== Oat Ornithine aminotransferase, Mesocricetus auratus ==

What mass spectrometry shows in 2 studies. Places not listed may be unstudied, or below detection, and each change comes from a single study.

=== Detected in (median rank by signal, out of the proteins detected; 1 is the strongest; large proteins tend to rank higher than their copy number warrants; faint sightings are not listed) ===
• inferior colliculus  #470 of 5000 (1 study)
• BHK-21 cells  #1200 of 7000 (1 study)

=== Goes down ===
• hamster BHK-21 fibroblast cells; 4 °C cold exposure vs 37 °C: 1.3× (n=4)